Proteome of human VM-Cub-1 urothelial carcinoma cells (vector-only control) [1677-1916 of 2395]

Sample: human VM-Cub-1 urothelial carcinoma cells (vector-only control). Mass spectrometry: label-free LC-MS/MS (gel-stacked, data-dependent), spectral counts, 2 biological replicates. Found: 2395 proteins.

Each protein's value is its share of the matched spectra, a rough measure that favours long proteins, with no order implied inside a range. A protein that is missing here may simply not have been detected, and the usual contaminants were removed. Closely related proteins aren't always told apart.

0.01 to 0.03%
Low molecular weight phosphotyrosine protein phosphatase (ACP1); Disintegrin and metalloproteinase domain-containing protein 10 (ADAM10); Disintegrin and metalloproteinase domain-containing protein 9 (ADAM9); Proteasomal ubiquitin receptor ADRM1 (ADRM1); A-kinase anchor protein 8 (AKAP8); GDP-Man:Man(3)GlcNAc(2)-PP-Dol alpha-1,2-mannosyltransferase (ALG11); Anaphase-promoting complex subunit 4 (ANAPC4); Ankyrin repeat domain-containing protein 27 (ANKRD27); DNA dC->dU-editing enzyme APOBEC-3B (APOBEC3B); ADP-ribosylation factor 5 (ARF5); ADP-ribosylation factor 6 (ARF6); Armadillo repeat-containing protein 10 (ARMC10); Arylsulfatase A (ARSA); ATP synthase mitochondrial F1 complex assembly factor 1 (ATPAF1); B-cell receptor-associated protein 31 (BCAP31); Golgi-resident adenosine 3',5'-bisphosphate 3'-phosphatase (BPNT2); Probable cysteine--tRNA ligase, mitochondrial (CARS2); Mitochondrial potassium channel (CCDC51); Cyclin-K (CCNK); CD59 glycoprotein (CD59).
Cell division cycle protein 27 homolog (CDC27); Cyclin-dependent kinase 13 (CDK13); Centrosomal protein of 55 kDa (CEP55); Chromatin assembly factor 1 subunit A (CHAF1A); Calcineurin B homologous protein 1 (CHP1); Creatine kinase B-type (CKB); Clathrin interactor 1 (CLINT1); Catechol O-methyltransferase domain-containing protein 1 (COMTD1); COP9 signalosome complex subunit 7a (COPS7A); COP9 signalosome complex subunit 7b (COPS7B); COP9 signalosome complex subunit 8 (COPS8); Ubiquinone biosynthesis protein COQ9, mitochondrial (COQ9); Heme A synthase COX15 (COX15); Cytochrome c oxidase subunit 6B1 (COX6B1); Carboxypeptidase D (CPD); Cleavage and polyadenylation specificity factor subunit 4 (CPSF4); Quinone oxidoreductase (CRYZ); C-terminal-binding protein 2 (CTBP2); Homeobox protein cut-like 1 (CUX1); Pre-mRNA-splicing factor CWC22 homolog (CWC22).
ATP-dependent RNA helicase DDX39A (DDX39A); Dehydrogenase/reductase SDR family member 7B (DHRS7B); ATP-dependent RNA helicase DHX8 (DHX8); Mitochondrial import inner membrane translocase subunit TIM14 (DNAJC19); Dolichyldiphosphatase 1 (DOLPP1); Dr1-associated corepressor (DRAP1); Dynein light chain 1, cytoplasmic (DYNLL1); Evolutionarily conserved signaling intermediate in Toll pathway, mitochondrial (ECSIT); Ephrin-B1 (EFNB1); Translation initiation factor eIF2B subunit alpha (EIF2B1); Eukaryotic translation initiation factor 4H (EIF4H); Elongator complex protein 2 (ELP2); ER membrane protein complex subunit 2 (EMC2); Steroid hormone receptor ERR1 (ESRRA); Extended synaptotagmin-2 (ESYT2); Exosome complex component RRP4 (EXOSC2); Histone-lysine N-methyltransferase EZH2 (EZH2); Protein FAM162A (FAM162A); Protein FAM98B (FAM98B); Fibroblast growth factor-binding protein 1 (FGFBP1).
Peptidyl-prolyl cis-trans isomerase FKBP11 (FKBP11); FAD synthase (FLAD1); Fibronectin type III domain-containing protein 3B (FNDC3B); N-acetylgalactosaminyltransferase 7 (GALNT7); Gem-associated protein 4 (GEMIN4); Gamma-glutamyl hydrolase (GGH); Growth hormone-inducible transmembrane protein (GHITM); Golgi phosphoprotein 3 (GOLPH3); Grainyhead-like protein 2 homolog (GRHL2); Histone H2B type 3-B (H2BC26); 2-hydroxyacyl-CoA lyase 1 (HACL1); HBS1-like protein (HBS1L); Holocytochrome c-type synthase (HCCS); Hepatoma-derived growth factor (HDGF); Protein HEXIM1 (HEXIM1); GTPase HRas (HRAS); Serine protease HTRA2, mitochondrial (HTRA2); Inhibitor of nuclear factor kappa-B kinase-interacting protein (IKBIP); U3 small nucleolar ribonucleoprotein protein IMP3 (IMP3); Inner centromere protein (INCENP).
Integrator complex subunit 10 (INTS10); Transcription factor JunB (JUNB); Uncharacterized protein KIAA1671 (KIAA1671); Kinesin-like protein KIF2A (KIF2A); KIF-binding protein (KIFBP); Importin subunit alpha-5 (KPNA1); KRR1 small subunit processome component homolog (KRR1); RNA polymerase-associated protein LEO1 (LEO1); Protein lin-7 homolog C (LIN7C); Lysosomal acid lipase/cholesteryl ester hydrolase (LIPA); Endoplasmic reticulum junction formation protein lunapark (LNPK); Alpha-2-macroglobulin receptor-associated protein (LRPAP1); m-AAA protease-interacting protein 1, mitochondrial (MAIP1); Protein MAL2 (MAL2); Endoplasmic reticulum mannosyl-oligosaccharide 1,2-alpha-mannosidase (MAN1B1); Mitogen-activated protein kinase 14 (MAPK14); Methionine--tRNA ligase, mitochondrial (MARS2); Methionine adenosyltransferase 2 subunit beta (MAT2B); MAU2 chromatid cohesion factor homolog (MAU2); Methyl-CpG-binding domain protein 2 (MBD2).
Cell surface glycoprotein MUC18 (MCAM); Malonyl-CoA-acyl carrier protein transacylase, mitochondrial (MCAT); Mini-chromosome maintenance complex-binding protein (MCMBP); Mediator of RNA polymerase II transcription subunit 15 (MED15); Mediator of RNA polymerase II transcription subunit 24 (MED24); Mitofusin-1 (MFN1); Calcium uptake protein 1, mitochondrial (MICU1); Mannose-P-dolichol utilization defect 1 protein (MPDU1); M-phase phosphoprotein 8 (MPHOSPH8); Large ribosomal subunit protein bL19m (MRPL19); Large ribosomal subunit protein bL28m (MRPL28); Large ribosomal subunit protein mL40 (MRPL40); Large ribosomal subunit protein mL43 (MRPL43); Large ribosomal subunit protein uL29m (MRPL47); Large ribosomal subunit protein mL49 (MRPL49); Cytochrome c oxidase subunit 2 (MT-CO2); Serine/threonine-protein kinase mTOR (MTOR); Myeloid-derived growth factor (MYDGF); Nuclear autoantigenic sperm protein (NASP); NAD(P)H-hydrate epimerase (NAXE).
Condensin complex subunit 2 (NCAPH); Nuclear receptor coactivator 5 (NCOA5); NADH dehydrogenase [ubiquinone] iron-sulfur protein 8, mitochondrial (NDUFS8); Negative elongation factor B (NELFB); Neuroguidin (NGDN); NF-kappa-B-repressing factor (NKRF); NPC intracellular cholesterol transporter 1 (NPC1); Neuroplastin (NPTN); COUP transcription factor 2 (NR2F2); Ribosome biogenesis protein NSA2 homolog (NSA2); NudC domain-containing protein 1 (NUDCD1); NudC domain-containing protein 3 (NUDCD3); Nucleoporin NUP35 (NUP35); Nucleoporin p58/p45 (NUP58); Nuclear pore glycoprotein p62 (NUP62); Mitochondrial inner membrane protein OXA1L (OXA1L); Serine/threonine-protein kinase OSR1 (OXSR1); Protein kinase C and casein kinase substrate in neurons protein 2 (PACSIN2); Protein kinase C and casein kinase substrate in neurons protein 3 (PACSIN3); RNA polymerase II-associated factor 1 homolog (PAF1).
Platelet-activating factor acetylhydrolase IB subunit beta (PAFAH1B1); Protein PBDC1 (PBDC1); Proprotein convertase subtilisin/kexin type 9 (PCSK9); All trans-polyprenyl-diphosphate synthase PDSS1 (PDSS1); Pescadillo homolog (PES1); Peroxisomal membrane protein 11B (PEX11B); Pleckstrin homology-like domain family A member 1 (PHLDA1); Phosphatidylinositol 4-phosphate 3-kinase C2 domain-containing subunit alpha (PIK3C2A); Phosphatidylserine decarboxylase proenzyme, mitochondrial (PISD); Plexin-A1 (PLXNA1); Pinin (PNN); Polymerase delta-interacting protein 3 (POLDIP3); Peptidyl-prolyl cis-trans isomerase E (PPIE); Protoporphyrinogen oxidase (PPOX); Serine/threonine-protein phosphatase PP1-gamma catalytic subunit (PPP1CC); Serine/threonine-protein phosphatase 2A 56 kDa regulatory subunit epsilon isoform (PPP2R5E); Serine/threonine-protein phosphatase 4 regulatory subunit 3A (PPP4R3A); 5'-AMP-activated protein kinase catalytic subunit alpha-1 (PRKAA1); PC4 and SFRS1-interacting protein (PSIP1); Proteasome subunit beta type-6 (PSMB6).
26S proteasome non-ATPase regulatory subunit 14 (PSMD14); Prostaglandin reductase 1 (PTGR1); Peptidyl-tRNA hydrolase 2, mitochondrial (PTRH2); Transcriptional activator protein Pur-alpha (PURA); Ras-related protein Rab-5A (RAB5A); Ras-related protein Rab-6A (RAB6A); RNA-binding protein 12 (RBM12); E3 ubiquitin-protein ligase RBX1 (RBX1); RCC1-like G exchanging factor-like protein (RCC1L); Ribosome production factor 2 homolog (RPF2); Large ribosomal subunit protein uL23 (RPL23A); Large ribosomal subunit protein P2 (RPLP2); Small ribosomal subunit protein uS19 (RPS15); Small ribosomal subunit protein eS24 (RPS24); Small ribosomal subunit protein eS27 (RPS27); Ribosomal RNA processing protein 1 homolog A (RRP1); RRP15-like protein (RRP15); Probable ribosome biogenesis protein RLP24 (RSL24D1); Protein S100-A16 (S100A16); Small COPII coat GTPase SAR1A (SAR1A).
Syndecan-1 (SDC1); Protein transport protein Sec16A (SEC16A); Vesicle-trafficking protein SEC22b (SEC22B); Neuroserpin (SERPINI1); Small glutamine-rich tetratricopeptide repeat-containing protein alpha (SGTA); Solute carrier family 12 member 4 (SLC12A4); Monocarboxylate transporter 1 (SLC16A1); SWI/SNF-related matrix-associated actin-dependent regulator of chromatin subfamily B member 1 (SMARCB1); Structural maintenance of chromosomes protein 6 (SMC6); Survival of motor neuron-related-splicing factor 30 (SMNDC1); Spermine synthase (SMS); Putative small nuclear ribonucleoprotein G-like protein 15 (SNRPGP15); Sorting nexin-5 (SNX5); C-Jun-amino-terminal kinase-interacting protein 4 (SPAG9); Spindlin-1 (SPIN1); Signal peptide peptidase-like 2A (SPPL2A); SPRY domain-containing protein 4 (SPRYD4); SPRY domain-containing protein 7 (SPRYD7); Sterol regulatory element-binding protein 1 (SREBF1); Translocon-associated protein subunit alpha (SSR1).
Spermatid perinuclear RNA-binding protein (STRBP); Syntaxin-16 (STX16); SURP and G-patch domain-containing protein 1 (SUGP1); Translational activator of cytochrome c oxidase 1 (TACO1); Protein TASOR (TASOR); Serine/threonine-protein kinase TBK1 (TBK1); Ribosome quality control complex subunit TCF25 (TCF25); Testin (TES); Alpha-globin transcription factor CP2 (TFCP2); Sigma intracellular receptor 2 (TMEM97); Mitochondrial import receptor subunit TOM20 homolog (TOMM20); Mitochondrial import receptor subunit TOM22 homolog (TOMM22); Trophoblast glycoprotein (TPBG); Targeting protein for Xklp2 (TPX2); Triple functional domain protein (TRIO); Thyroid receptor-interacting protein 6 (TRIP6); Multifunctional methyltransferase subunit TRM112-like protein (TRMT112); tRNA (guanine(27)-N(2))-dimethyltransferase (TRMT1L); Elongation factor Ts, mitochondrial (TSFM); Titin (TTN).
Tubulin alpha-1A chain (TUBA1A); Tubulin beta-6 chain (TUBB6); NEDD8-activating enzyme E1 catalytic subunit (UBA3); Protein unc-93 homolog B1 (UNC93B1); Cytochrome b-c1 complex subunit 9 (UQCR10); Ubiquitin carboxyl-terminal hydrolase 14 (USP14); Ubiquitin carboxyl-terminal hydrolase 5 (USP5); Small subunit processome component 20 homolog (UTP20); Something about silencing protein 10 (UTP3); U3 small nucleolar RNA-associated protein 6 homolog (UTP6); Guanine nucleotide exchange factor VAV2 (VAV2); Vitamin K epoxide reductase complex subunit 1-like protein 1 (VKORC1L1); Vacuolar protein sorting-associated protein 33A (VPS33A); WW domain-binding protein 11 (WBP11); WD repeat-containing protein 26 (WDR26); Telomerase Cajal body protein 1 (WRAP53); YTH domain-containing protein 1 (YTHDC1); Palmitoyltransferase ZDHHC5 (ZDHHC5); Zinc finger MYM-type protein 3 (ZMYM3); Zinc finger Ran-binding domain-containing protein 2 (ZRANB2).